## Homo sapiens Disheveled-associated activator of morphogenesis 1 (DAAM1) [Q9Y4D1] (entries 1 to 175 of 351)

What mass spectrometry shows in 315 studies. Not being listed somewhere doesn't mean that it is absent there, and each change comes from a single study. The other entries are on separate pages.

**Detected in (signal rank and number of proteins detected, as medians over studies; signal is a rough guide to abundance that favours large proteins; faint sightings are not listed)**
  COR-L24 cells — rank 380 of 8500 (1 study)
  head and neck squamous cell carcinoma tumor — rank 500 of 9200 (1 study)
  blood platelets — rank 310 of 2600 (4 studies, 200 to 720)
  OCI-Ly1 cells — rank 550 of 7900 (1 study)
  iPSC-derived neural cells — rank 600 of 8300 (1 study)
  platelets — rank 410 of 3300 (6 studies, 200 to 700)
  iPSC-derived cortical neurons — rank 590 of 4600 (1 study)
  prefrontal cortex — rank 870 of 8500 (1 study)
  iPSC-derived neuronal cells — rank 880 of 7600 (1 study)
  red blood cells — rank 330 of 740 (2 studies, 210 to 450)
  infected red blood cells (Plasmodium falciparum with Homo sapiens) — rank 580 of 1900 (1 study)
  blood — rank 870 of 3400 (1 study)
  MCF7 and T47D cells — rank 1500 of 7400 (1 study)
  OECM-1 cells — rank 1600 of 6700 (1 study)
  perirhinal cortex — rank 1400 of 4900 (1 study)
  vertebra — rank 1500 of 5700 (1 study)
  NALM-6 cells — rank 1800 of 8100 (1 study)
  valve interstitial cells — rank 1800 of 7600 (1 study)
  retinal pigment epithelium — rank 1800 of 7100 (1 study)
  MEL202 R625G-DEG cells — rank 1900 of 7900 (1 study)
  CA1 region of hippocampus — rank 1600 of 5300 (1 study)
  peripheral blood mononuclear cells — rank 1800 of 6300 (3 studies, 240 to 1800)
  skull — rank 1600 of 5100 (1 study)
  organotypic epidermis — rank 1900 of 6700 (1 study)
  hippocampus — rank 1700 of 4800 (3 studies, 1300 to 2300)
  entorhinal cortex — rank 1700 of 4800 (1 study)
  iPSC-derived neurons — rank 2100 of 6800 (6 studies, 940 to 5300)
  cortical organoids — rank 1800 of 4900 (3 studies, 1700 to 3100)
  HFFF-TERT fibroblasts (Homo sapiens with Human betaherpesvirus 5) — rank 2300 of 7800 (1 study)
  esophagus — rank 2000 of 6000 (1 study)
  BT-20 cells — rank 2300 of 8100 (1 study)
  IMR-90 cells — rank 2200 of 7500 (1 study)
  embryonic stem cells — rank 2500 of 9000 (3 studies, 2500 to 3100)
  RC-K8 cells — rank 2400 of 7800 (1 study)
  JJN-3 cells — rank 2500 of 8400 (1 study)
  A549 cells (Homo sapiens with Influenza A virus) — rank 2600 of 8600 (1 study)
  iPSC-derived retinal pigment epithelium — rank 2500 of 7600 (1 study)
  synovial membrane — rank 2400 of 7000 (1 study)
  endothelial colony forming cells — rank 2700 of 8300 (1 study)
  mitral valve — rank 1600 of 3000 (1 study)
  N/TERT-1 keratinocytes — rank 2500 of 6900 (1 study)
  hippocampal graft (Homo sapiens with Mus musculus) — rank 2600 of 7600 (1 study)
  temporal cortex — rank 2100 of 4800 (2 studies, 2000 to 2200)
  ARPE-19 cells — rank 2800 of 8300 (1 study)
  induced neurons — rank 2500 of 6700 (4 studies, 1700 to 3600)
  occipital artery — rank 2000 of 4200 (1 study)
  iPSC-derived cardiomyocytes — rank 2500 of 6300 (4 studies, 1200 to 4300)
  embryoid bodies — rank 2700 of 7200 (1 study)
  HaCaT cells (Homo sapiens with Human alphaherpesvirus 1) — rank 2400 of 5800 (1 study)
  iPSC-derived cardioids — rank 2200 of 4600 (1 study)
  pelvis bone marrow — rank 2400 of 5500 (1 study)
  Caco-2 cells — rank 2800 of 7100 (2 studies, 1200 to 4300)
  D283 Med cells — rank 3200 of 9600 (1 study)
  right atrium — rank 2400 of 5200 (1 study)
  urothelial cells (Homo sapiens with BK polyomavirus) — rank 2900 of 7500 (1 study)
  urothelial cells — rank 2900 of 7500 (1 study)
  telencephalic organoids — rank 2600 of 5900 (1 study)
  neural stem cells — rank 3100 of 8400 (2 studies, 2400 to 3800)
  pelvis — rank 2500 of 5400 (1 study)
  Ishikawa cells — rank 2800 of 6800 (1 study)
  thoracic aorta — rank 2800 of 6800 (1 study)
  neural progenitor cells — rank 2900 of 7500 (2 studies, 2900 to 3000)
  22Rv1 cells — rank 2800 of 6600 (2 studies, 2000 to 3600)
  frontal cortex — rank 2500 of 5500 (2 studies, 2100 to 3000)
  placenta barrier model — rank 2900 of 7000 (1 study)
  dermal microvascular endothelial cells — rank 2800 of 6500 (1 study)
  skin — rank 2300 of 4300 (2 studies, 1800 to 2700)
  white matter — rank 2500 of 5200 (2 studies, 2500 to 2600)
  MCF-7 cells — rank 2900 of 6700 (14 studies, middle half 2000 to 3600)
  iPSC-derived astrocytes (Homo sapiens with JC polyomavirus) — rank 3100 of 7600 (1 study)
  T2 cells — rank 2400 of 4700 (1 study)
  VL-17A cells — rank 2700 of 6100 (1 study)
  cerebral cortex — rank 2600 of 5500 (4 studies, 1600 to 4300)
  premotor cortex — rank 2200 of 3700 (1 study)
  AML cells — rank 2700 of 6000 (1 study)
  iPSC-derived dopaminergic neurons — rank 3300 of 8800 (1 study)
  subcutaneous adipose tissue — rank 2300 of 3900 (1 study)
  MelJuSo cells — rank 2900 of 6700 (1 study)
  liver — rank 3100 of 7000 (3 studies, 780 to 4300)
  vertebra bone marrow — rank 2700 of 5400 (1 study)
  skin organoid epidermis — rank 3100 of 7100 (1 study)
  pancreatic tumor — rank 3300 of 7600 (1 study)
  KBM-7 cells — rank 3300 of 7500 (1 study)
  mammary xenograft tumor (Homo sapiens with Mus musculus) — rank 3400 of 8100 (1 study)
  SK-MEL-28 cells — rank 3900 of 11000 (1 study)
  AML blasts — rank 2700 of 5000 (1 study)
  kidney tubular epithelial cells — rank 3700 of 9200 (1 study)
  cerebral organoids — rank 3200 of 6800 (5 studies, 2300 to 4100)
  cerebellum — rank 2400 of 3800 (1 study)
  NCI-H1568 cells — rank 3300 of 7200 (1 study)
  aortic valve — rank 2400 of 3800 (1 study)
  iPSC-derived astrocytes — rank 3100 of 6100 (2 studies, 2200 to 4000)
  proximal tubular epithelial cells — rank 3200 of 6400 (1 study)
  mesangial cells — rank 3300 of 6800 (1 study)
  parietal cortex — rank 2400 of 3700 (1 study)
  NCI-H929 cells — rank 3700 of 8500 (1 study)
  SEM cells — rank 3700 of 8100 (1 study)
  heart left ventricle — rank 3400 of 6800 (2 studies, 2900 to 3800)
  MDA-MB-468 cells — rank 4300 of 11000 (1 study)
  RKO cells — rank 3500 of 7000 (1 study)
  NB1 cells — rank 3800 of 8300 (2 studies, 2100 to 5600)
  keratinocytes — rank 2700 of 4300 (1 study)
  T47D cells — rank 3300 of 5900 (3 studies, 1500 to 3800)
  iPSC-derived midbrain progenitor cells — rank 3500 of 6700 (1 study)
  HFFF-TERT fibroblasts (Homo sapiens with human cytomegalovirus) — rank 3600 of 7300 (1 study)
  KYSE-270 cells — rank 3900 of 8300 (1 study)
  myocardium — rank 3300 of 6000 (1 study)
  Jurkat cells — rank 3800 of 7700 (3 studies, 2900 to 5800)
  bronchial epithelial cells (Homo sapiens with Severe acute respiratory syndrome coronavirus 2) — rank 3200 of 5400 (1 study)
  bronchial epithelial cells (Homo sapiens with Severe acute respiratory syndrome-related coronavirus) — rank 3200 of 5400 (1 study)
  lung tumor — rank 3600 of 6800 (2 studies, 3300 to 3900)
  CD34+ bone marrow cells — rank 2800 of 4100 (1 study)
  HEK293T cells — rank 3600 of 7000 (4 studies, 3400 to 6200)
  TT cells — rank 3900 of 8100 (1 study)
  SU.86.86 cells — rank 3900 of 7900 (1 study)
  temporal artery — rank 2800 of 4200 (1 study)
  HepG2 cells — rank 3900 of 7700 (11 studies, middle half 3000 to 4700)
  VCaP cells — rank 3500 of 6300 (2 studies, 3300 to 3800)
  GAMG cells — rank 3600 of 6600 (1 study)
  TEX cells — rank 3700 of 6800 (1 study)
  HaCaT cells — rank 4100 of 8400 (3 studies, 2400 to 4200)
  LS180 cells — rank 4700 of 11000 (1 study)
  iPSC-derived macrophages — rank 4300 of 9100 (1 study)
  craniopharyngioma — rank 3300 of 5300 (1 study)
  BT-474 cells — rank 4000 of 7700 (2 studies, 3500 to 4500)
  fibroblasts (Homo sapiens with Human betaherpesvirus 5) — rank 3800 of 6900 (1 study)
  HAP1 cells — rank 3900 of 7100 (4 studies, 3400 to 5700)
  metastatic pancreatic ductal adenocarcinoma tumor — rank 3800 of 7000 (1 study)
  K562 cells — rank 4200 of 8200 (2 studies, 3900 to 4400)
  THP-1 macrophages (Homo sapiens with Vaccinia virus) — rank 3900 of 7200 (1 study)
  THP-1 macrophages — rank 3900 of 7100 (1 study)
  Ramos cells — rank 3900 of 6700 (2 studies, 3700 to 4000)
  interventricular septum — rank 3500 of 5400 (1 study)
  lentoid bodies — rank 4400 of 8700 (1 study)
  T-REx-293 cells — rank 4500 of 8900 (1 study)
  substantia nigra — rank 3400 of 5000 (2 studies, 3200 to 3600)
  Huh7 cells — rank 4400 of 8200 (5 studies, 3000 to 5800)
  astrocytes — rank 3600 of 5600 (1 study)
  KM12 cells — rank 4000 of 6700 (1 study)
  left ventricle — rank 4000 of 6700 (2 studies, 3700 to 4200)
  LM2 cells — rank 4200 of 7400 (1 study)
  bronchial epithelial cells — rank 3600 of 5500 (1 study)
  liver spheroids — rank 3800 of 5900 (1 study)
  MDA-MB-231 cells — rank 4400 of 8200 (4 studies, 2000 to 6200)
  pleura — rank 3600 of 5500 (1 study)
  T-ALL cells — rank 4200 of 7500 (1 study)
  PEO1 cells — rank 3900 of 6300 (1 study)
  U2OS cells — rank 4500 of 8300 (2 studies, 2600 to 6400)
  Ewing sarcoma cells — rank 4200 of 7300 (1 study)
  induced pluripotent stem cells — rank 4400 of 7900 (6 studies, 3500 to 5600)
  renal proximal tubular epithelial cells (Homo sapiens with BK polyomavirus) — rank 4300 of 7500 (1 study)
  NCI-H660 cells — rank 4900 of 9500 (1 study)
  renal proximal tubular epithelial cells — rank 4400 of 7500 (1 study)
  blood outgrowth endothelial cells — rank 4600 of 8300 (1 study)
  cardiac endothelial cells — rank 4600 of 8400 (1 study)
  HCT116 cells — rank 5000 of 9900 (2 studies)
  SW1990 cells — rank 4200 of 7000 (1 study)
  Caco-2 cells (Homo sapiens with Severe acute respiratory syndrome coronavirus 2) — rank 4400 of 7400 (1 study)
  BT-549 cells — rank 4300 of 7200 (2 studies, 3500 to 5200)
  HPAC cells — rank 4000 of 6100 (1 study)
  HEK293 cells — rank 5100 of 9900 (2 studies, 5000 to 5200)
  Huh7 cells (Homo sapiens with Severe acute respiratory syndrome coronavirus 2) — rank 4400 of 7600 (1 study)
  foreskin fibroblasts — rank 4400 of 7200 (1 study)
  KM12L4a cells — rank 3900 of 5600 (1 study)
  gastric cancer cell lines — rank 4500 of 7500 (1 study)
  breast — rank 4400 of 7300 (1 study)
  Calu-3 cells — rank 4400 of 7400 (1 study)
  mesenchymal stem cells — rank 4300 of 6800 (1 study)
  LS174T cells — rank 4000 of 6000 (1 study)
  double-positive cells — rank 4000 of 5800 (1 study)
  hepatic stellate cells — rank 4200 of 6400 (1 study)
  SK-MEL-2 cells — rank 4300 of 6600 (1 study)
  neurons — rank 4000 of 5800 (1 study)
  Flp-In T-REx 293 cells — rank 4800 of 8300 (1 study)
  prostate cancer cells — rank 5200 of 9600 (1 study)